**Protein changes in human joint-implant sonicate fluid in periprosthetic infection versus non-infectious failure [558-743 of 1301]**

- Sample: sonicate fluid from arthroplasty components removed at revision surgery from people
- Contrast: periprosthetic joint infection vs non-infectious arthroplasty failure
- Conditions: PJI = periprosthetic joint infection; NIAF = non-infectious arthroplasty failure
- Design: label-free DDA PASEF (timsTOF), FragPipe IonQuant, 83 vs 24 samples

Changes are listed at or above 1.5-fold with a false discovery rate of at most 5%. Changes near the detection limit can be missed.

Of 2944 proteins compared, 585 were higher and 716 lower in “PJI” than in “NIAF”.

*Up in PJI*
- Ubiquitin-like modifier-activating enzyme ATG7 (ATG7) | 2.5-fold, 66/78 agree
- RNA 3'-terminal phosphate cyclase (RTCA) | 2.5-fold, 67/71 agree
- STE20-like serine/threonine-protein kinase (SLK) | 2.5-fold, 46/47 agree
- Ubiquitin carboxyl-terminal hydrolase 47 (USP47) | 2.5-fold, 56/64 agree
- Amyloid beta A4 precursor protein-binding family B member 1-interacting protein (APBB1IP) | 2.5-fold, 72/81 agree
- Proto-oncogene c-Rel (REL) | 2.5-fold, 46/52 agree
- Stomatin (STOM) | 2.4-fold, 82/83 agree
- Pyruvate kinase PKLR (PKLR) | 2.4-fold, 55/71 agree
- Cytosolic purine 5'-nucleotidase (NT5C2) | 2.4-fold, 52/62 agree
- Integrin alpha-L (ITGAL) | 2.4-fold, 54/66 agree
- Rho guanine nucleotide exchange factor 2 (ARHGEF2) | 2.4-fold, 68/76 agree
- Hydroxyacylglutathione hydrolase, mitochondrial (HAGH) | 2.4-fold, 76/82 agree
- Leukocyte immunoglobulin-like receptor subfamily A member 3 (LILRA3) | 2.4-fold, 52/56 agree
- Trafficking protein particle complex subunit 1 (TRAPPC1) | 2.4-fold, 49/51 agree
- Calcium-regulated heat-stable protein 1 (CARHSP1) | 2.4-fold, 67/72 agree
- Peroxiredoxin-5, mitochondrial (PRDX5) | 2.4-fold, 81/83 agree
- Interleukin-18 (IL18) | 2.4-fold, 55/65 agree
- Receptor-type tyrosine-protein phosphatase C (PTPRC) | 2.4-fold, 78/82 agree
- Gamma-glutamylcyclotransferase (GGCT) | 2.4-fold, 57/67 agree
- Ubiquitin carboxyl-terminal hydrolase 15 (USP15) | 2.4-fold, 69/79 agree
- Integrin alpha-1 (ITGA1) | 2.4-fold, 40/52 agree
- Mixed lineage kinase domain-like protein (MLKL) | 2.4-fold, 65/73 agree
- 5'-AMP-activated protein kinase catalytic subunit alpha-1 (PRKAA1) | 2.4-fold, 45/55 agree
- Inositol hexakisphosphate and diphosphoinositol-pentakisphosphate kinase 2 (PPIP5K2) | 2.4-fold, 56/61 agree
- CapZ-interacting protein (RCSD1) | 2.3-fold, 55/60 agree
- BolA-like protein 2 (BOLA2) | 2.3-fold, 73/79 agree
- DNA ligase 3 (LIG3) | 2.3-fold, 52/58 agree
- Protein diaphanous homolog 1 (DIAPH1) | 2.3-fold, 76/82 agree
- Charged multivesicular body protein 2a (CHMP2A) | 2.3-fold, 61/73 agree
- Serine/threonine-protein phosphatase 6 catalytic subunit (PPP6C) | 2.3-fold, 71/79 agree
- Carboxy-terminal domain RNA polymerase II polypeptide A small phosphatase 1 (CTDSP1) | 2.3-fold, 39/42 agree
- Serine/threonine-protein phosphatase CPPED1 (CPPED1) | 2.3-fold, 73/82 agree
- Trifunctional purine biosynthetic protein adenosine-3 (GART) | 2.3-fold, 59/72 agree
- Malignant T-cell-amplified sequence 1 (MCTS1) | 2.3-fold, 73/81 agree
- cAMP-dependent protein kinase type I-alpha regulatory subunit (PRKAR1A) | 2.3-fold, 76/83 agree
- Protein numb homolog (NUMB) | 2.3-fold, 35/45 agree
- Peptidyl-prolyl cis-trans isomerase NIMA-interacting 1 (PIN1) | 2.3-fold, 48/54 agree
- Ras-related protein Rab-5B (RAB5B) | 2.3-fold, 70/81 agree
- High affinity immunoglobulin gamma Fc receptor I (FCGR1A) | 2.3-fold, 24/27 agree
- 2'-5'-oligoadenylate synthase 2 (OAS2) | 2.3-fold, 23/27 agree
- Spectrin alpha chain, erythrocytic 1 (SPTA1) | 2.3-fold, 72/83 agree
- Transcription factor p65 (RELA) | 2.3-fold, 48/54 agree
- BRI3-binding protein (BRI3BP) | 2.3-fold, 65/71 agree
- Ubiquitin thioesterase OTU1 (YOD1) | 2.3-fold, 58/71 agree
- Lysophosphatidylcholine acyltransferase 2 (LPCAT2) | 2.2-fold, 67/79 agree
- Protein 4.2 (EPB42) | 2.2-fold, 72/83 agree
- Serine/threonine-protein phosphatase PP1-alpha catalytic subunit (PPP1CA) | 2.2-fold, 73/83 agree
- Alpha-adducin (ADD1) | 2.2-fold, 71/83 agree
- 6-phosphogluconate dehydrogenase, decarboxylating (PGD) | 2.2-fold, 83/83 agree
- Properdin (CFP) | 2.2-fold, 55/66 agree
- Ammonium transporter Rh type A (RHAG) | 2.2-fold, 75/83 agree
- Cysteine and histidine-rich domain-containing protein 1 (CHORDC1) | 2.2-fold, 53/61 agree
- Reactive oxygen species modulator 1 (ROMO1) | 2.2-fold, 9/10 agree
- Nuclear cap-binding protein subunit 1 (NCBP1) | 2.2-fold, 47/57 agree
- Gamma-aminobutyric acid receptor-associated protein-like 2 (GABARAPL2) | 2.2-fold, 65/72 agree
- Dynamin-3 (DNM3) | 2.2-fold, 51/52 agree
- Syntaxin-11 (STX11) | 2.2-fold, 62/70 agree
- Tyrosine--tRNA ligase, cytoplasmic (YARS1) | 2.2-fold, 71/80 agree
- Protein XRP2 (RP2) | 2.2-fold, 63/77 agree
- Phosphatidylinositol 5-phosphate 4-kinase type-2 alpha (PIP4K2A) | 2.2-fold, 69/82 agree
- Rho guanine nucleotide exchange factor 6 (ARHGEF6) | 2.2-fold, 43/56 agree
- Interferon-induced 35 kDa protein (IFI35) | 2.2-fold, 54/68 agree
- SUMO-conjugating enzyme UBC9 (UBE2I) | 2.2-fold, 67/75 agree
- Aminopeptidase B (RNPEP) | 2.1-fold, 78/83 agree
- Ubiquitin carboxyl-terminal hydrolase 14 (USP14) | 2.1-fold, 74/83 agree
- U6 snRNA-associated Sm-like protein LSm1 (LSM1) | 2.1-fold, 35/43 agree
- Histone H2B type 2-F (H2BC18) | 2.1-fold, 80/83 agree
- Protein FAM114A2 (FAM114A2) | 2.1-fold, 34/44 agree
- Gamma-parvin (PARVG) | 2.1-fold, 41/50 agree
- Ubiquitin-associated domain-containing protein 1 (UBAC1) | 2.1-fold, 45/61 agree
- Arf-GAP domain and FG repeat-containing protein 1 (AGFG1) | 2.1-fold, 50/50 agree
- GTPase IMAP family member 4 (GIMAP4) | 2.1-fold, 64/75 agree
- AP-1 complex subunit gamma-1 (AP1G1) | 2.1-fold, 58/65 agree
- Bleomycin hydrolase (BLMH) | 2.1-fold, 54/65 agree
- WW domain-binding protein 2 (WBP2) | 2.1-fold, 52/65 agree
- Dynamin-2 (DNM2) | 2.1-fold, 78/83 agree
- Immunoglobulin heavy constant delta (IGHD) | 2.1-fold, 42/58 agree
- Threonine--tRNA ligase 1, cytoplasmic (TARS1) | 2.1-fold, 60/76 agree
- Caspase-7 (CASP7) | 2.1-fold, 27/34 agree
- NEDD8-activating enzyme E1 regulatory subunit (NAE1) | 2.1-fold, 48/60 agree
- Casein kinase I isoform alpha (CSNK1A1) | 2.1-fold, 62/71 agree
- Spectrin beta chain, erythrocytic (SPTB) | 2.1-fold, 64/83 agree
- Brain acid soluble protein 1 (BASP1) | 2-fold, 78/83 agree
- Dual specificity mitogen-activated protein kinase kinase 1 (MAP2K1) | 2-fold, 78/82 agree
- Transketolase (TKT) | 2-fold, 76/83 agree
- Unconventional myosin-Ig (MYO1G) | 2-fold, 67/78 agree
- Glucose 1,6-bisphosphate synthase (PGM2L1) | 2-fold, 43/57 agree
- Signal transducer and activator of transcription 6 (STAT6) | 2-fold, 68/82 agree
- U6 snRNA-associated Sm-like protein LSm4 (LSM4) | 2-fold, 41/47 agree
- Vacuolar protein sorting-associated protein 4B (VPS4B) | 2-fold, 71/82 agree
- Bis(5'-nucleosyl)-tetraphosphatase [asymmetrical] (NUDT2) | 2-fold, 45/54 agree
- Brefeldin A-inhibited guanine nucleotide-exchange protein 1 (ARFGEF1) | 2-fold, 47/55 agree

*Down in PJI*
- CD9 antigen (CD9) | 2.4-fold, 77/79 agree
- Cytochrome c oxidase subunit 2 (MT-CO2) | 2.4-fold, 78/83 agree
- HLA class II histocompatibility antigen, DP beta 1 chain (HLA-DPB1) | 2.4-fold, 24/29 agree
- Microfibrillar-associated protein 5 (MFAP5) | 2.4-fold, 49/57 agree
- Plastin-3 (PLS3) | 2.4-fold, 45/58 agree
- HLA class II histocompatibility antigen, DM beta chain (HLA-DMB) | 2.3-fold, 6/7 agree
- Endoplasmic reticulum aminopeptidase 2 (ERAP2) | 2.3-fold, 24/27 agree
- Large ribosomal subunit protein eL43 (RPL37A) | 2.3-fold, 27/27 agree
- Inositol 1,4,5-trisphosphate-gated calcium channel ITPR1 (ITPR1) | 2.3-fold, 13/17 agree
- Aldehyde dehydrogenase, mitochondrial (ALDH2) | 2.3-fold, 76/83 agree
- Adenosine deaminase 2 (ADA2) | 2.3-fold, 18/20 agree
- Interleukin enhancer-binding factor 3 (ILF3) | 2.3-fold, 60/70 agree
- Isocitrate dehydrogenase [NAD] subunit beta, mitochondrial (IDH3B) | 2.3-fold, 38/41 agree
- Procollagen C-endopeptidase enhancer 2 (PCOLCE2) | 2.3-fold, 23/29 agree
- Carboxypeptidase M (CPM) | 2.3-fold, 40/43 agree
- Caveolae-associated protein 3 (CAVIN3) | 2.3-fold, 22/26 agree
- 3-hydroxyisobutyrate dehydrogenase, mitochondrial (HIBADH) | 2.3-fold, 34/41 agree
- Succinate dehydrogenase [ubiquinone] iron-sulfur subunit, mitochondrial (SDHB) | 2.3-fold, 50/59 agree
- Transducin beta-like protein 2 (TBL2) | 2.3-fold, 46/46 agree
- Large ribosomal subunit protein uL4 (RPL4) | 2.3-fold, 73/83 agree
- Cation-independent mannose-6-phosphate receptor (IGF2R) | 2.3-fold, 56/67 agree
- Clusterin (CLU) | 2.3-fold, 76/83 agree
- Aldo-keto reductase family 1 member C3 (AKR1C3) | 2.3-fold, 70/78 agree
- Translocon-associated protein subunit delta (SSR4) | 2.3-fold, 75/80 agree
- Ras suppressor protein 1 (RSU1) | 2.3-fold, 73/79 agree
- Glycogen phosphorylase, brain form (PYGB) | 2.3-fold, 66/81 agree
- Plasma membrane calcium-transporting ATPase 4 (ATP2B4) | 2.3-fold, 64/75 agree
- Ena/VASP-like protein (EVL) | 2.3-fold, 23/29 agree
- Cytochrome b-c1 complex subunit 1, mitochondrial (UQCRC1) | 2.3-fold, 79/83 agree
- Electron transfer flavoprotein subunit beta (ETFB) | 2.3-fold, 74/80 agree
- Acyl-coenzyme A thioesterase 13 (ACOT13) | 2.3-fold, 10/11 agree
- EGF-containing fibulin-like extracellular matrix protein 2 (EFEMP2) | 2.3-fold, 48/61 agree
- L-amino-acid oxidase (IL4I1) | 2.3-fold, 18/22 agree
- SPARC (SPARC) | 2.3-fold, 52/60 agree
- Large ribosomal subunit protein uL22 (RPL17) | 2.3-fold, 75/81 agree
- Ezrin (EZR) | 2.3-fold, 80/82 agree
- Transient receptor potential cation channel subfamily V member 2 (TRPV2) | 2.3-fold, 10/14 agree
- Protein CDV3 homolog (CDV3) | 2.3-fold, 52/61 agree
- BTB/POZ domain-containing protein KCTD12 (KCTD12) | 2.3-fold, 74/82 agree
- Long-chain fatty acid transport protein 1 (SLC27A1) | 2.3-fold, 13/14 agree
- Aminopeptidase N (ANPEP) | 2.3-fold, 80/83 agree
- LEM domain-containing protein 2 (LEMD2) | 2.2-fold, 13/16 agree
- Mitochondrial pyruvate carrier 2 (MPC2) | 2.2-fold, 33/36 agree
- Peptidyl-prolyl cis-trans isomerase C (PPIC) | 2.2-fold, 71/79 agree
- Actin-binding protein WASF2 (WASF2) | 2.2-fold, 67/72 agree
- Enoyl-CoA hydratase, mitochondrial (ECHS1) | 2.2-fold, 67/75 agree
- Protein sel-1 homolog 1 (SEL1L) | 2.2-fold, 58/64 agree
- C-Jun-amino-terminal kinase-interacting protein 4 (SPAG9) | 2.2-fold, 31/35 agree
- Small ribosomal subunit protein eS27 (RPS27) | 2.2-fold, 61/66 agree
- Dihydropyrimidinase-related protein 2 (DPYSL2) | 2.2-fold, 81/83 agree
- Alpha-1,3-mannosyl-glycoprotein 2-beta-N-acetylglucosaminyltransferase (MGAT1) | 2.2-fold, 50/58 agree
- Hexokinase-2 (HK2) | 2.2-fold, 58/72 agree
- Syntaxin-12 (STX12) | 2.2-fold, 18/21 agree
- Endoplasmic reticulum-Golgi intermediate compartment protein 1 (ERGIC1) | 2.2-fold, 42/44 agree
- Matrix metalloproteinase-19 (MMP19) | 2.2-fold, 38/52 agree
- Peroxisomal multifunctional enzyme type 2 (HSD17B4) | 2.2-fold, 73/83 agree
- Putative hydrolase DDAH2 (DDAH2) | 2.2-fold, 52/62 agree
- Large ribosomal subunit protein uL24 (RPL26) | 2.2-fold, 58/76 agree
- Large ribosomal subunit protein eL19 (RPL19) | 2.2-fold, 52/64 agree
- Sulfotransferase 1A3 (SULT1A3) | 2.2-fold, 56/67 agree
- Glutathione S-transferase 3, mitochondrial (MGST3) | 2.2-fold, 69/76 agree
- Xaa-Pro dipeptidase (PEPD) | 2.2-fold, 57/70 agree
- Sorting nexin-2 (SNX2) | 2.2-fold, 79/81 agree
- Protein-lysine 6-oxidase (LOX) | 2.2-fold, 54/71 agree
- Band 4.1-like protein 2 (EPB41L2) | 2.2-fold, 50/57 agree
- Mitochondrial adenyl nucleotide antiporter SLC25A24 (SLC25A24) | 2.2-fold, 74/80 agree
- Cytochrome b-c1 complex subunit 8 (UQCRQ) | 2.2-fold, 36/36 agree
- Perilipin-3 (PLIN3) | 2.2-fold, 63/81 agree
- Mitochondrial import inner membrane translocase subunit TIM50 (TIMM50) | 2.2-fold, 26/30 agree
- Growth hormone-inducible transmembrane protein (GHITM) | 2.2-fold, 21/23 agree
- V-type proton ATPase 116 kDa subunit a 3 (TCIRG1) | 2.2-fold, 64/79 agree
- NADH-cytochrome b5 reductase 3 (CYB5R3) | 2.2-fold, 78/83 agree
- Tropomyosin alpha-1 chain (TPM1) | 2.2-fold, 51/69 agree
- ATP-dependent DNA helicase Q1 (RECQL) | 2.2-fold, 55/62 agree
- Cadherin-13 (CDH13) | 2.2-fold, 14/15 agree
- Cathepsin K (CTSK) | 2.2-fold, 36/44 agree
- Src substrate cortactin (CTTN) | 2.2-fold, 28/30 agree
- Phosphatidylserine lipase ABHD16A (ABHD16A) | 2.2-fold, 21/23 agree
- EGF-containing fibulin-like extracellular matrix protein 1 (EFEMP1) | 2.1-fold, 69/79 agree
- All-trans-retinol 13,14-reductase (RETSAT) | 2.1-fold, 16/22 agree
- Fatty acid-binding protein 5 (FABP5) | 2.1-fold, 61/75 agree
- Protein FAM162A (FAM162A) | 2.1-fold, 39/43 agree
- Collagen alpha-2(IV) chain (COL4A2) | 2.1-fold, 39/51 agree
- Ornithine aminotransferase, mitochondrial (OAT) | 2.1-fold, 19/22 agree
- Septin-2 (SEPTIN2) | 2.1-fold, 78/83 agree
- Heat shock protein 105 kDa (HSPH1) | 2.1-fold, 43/51 agree
- Bifunctional 3'-phosphoadenosine 5'-phosphosulfate synthase 2 (PAPSS2) | 2.1-fold, 34/37 agree
- SLAM family member 5 (CD84) | 2.1-fold, 44/46 agree
- Stomatin-like protein 2, mitochondrial (STOML2) | 2.1-fold, 54/61 agree
- RNA-binding protein FUS (FUS) | 2.1-fold, 66/71 agree
- Succinyl-CoA:3-ketoacid coenzyme A transferase 1, mitochondrial (OXCT1) | 2.1-fold, 35/41 agree
- ATPase family AAA domain-containing protein 3A (ATAD3A) | 2.1-fold, 22/26 agree
- ATP synthase peripheral stalk subunit OSCP, mitochondrial (ATP5PO) | 2.1-fold, 78/82 agree
- Decorin (DCN) | 2.1-fold, 78/83 agree